Title: prkaa1 (5'-AMP-activated protein kinase catalytic subunit alpha-1) in Danio rerio [A5WUM0]

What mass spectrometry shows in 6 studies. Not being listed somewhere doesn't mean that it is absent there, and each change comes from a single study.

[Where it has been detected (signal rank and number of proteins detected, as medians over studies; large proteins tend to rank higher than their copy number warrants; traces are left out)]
- PAC2 cells: rank 1500 of 6400 (1 study)
- liver: rank 1900 of 5200 (1 study)
- embryo: rank 1800 of 3800 (1 study)
- sperm: rank 2700 of 4700 (1 study)
- larval trunk: rank 3100 of 5700 (1 study)
- ventricle: rank 3000 of 5000 (1 study)
- atrium: rank 3300 of 5300 (1 study)